TG 20:2_22:5_22:6

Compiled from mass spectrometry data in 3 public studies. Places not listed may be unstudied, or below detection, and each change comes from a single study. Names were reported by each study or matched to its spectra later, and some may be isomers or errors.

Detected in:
blood plasma (Mus musculus)	1 study

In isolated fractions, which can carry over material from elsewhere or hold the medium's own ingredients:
heart, mitochondria (Mus musculus)	1 study

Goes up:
pansteatitis vs healthy, in males, in adipose tissue of wild-caught male Mozambique tilapia from Loskop Dam: 1.7x (n=9)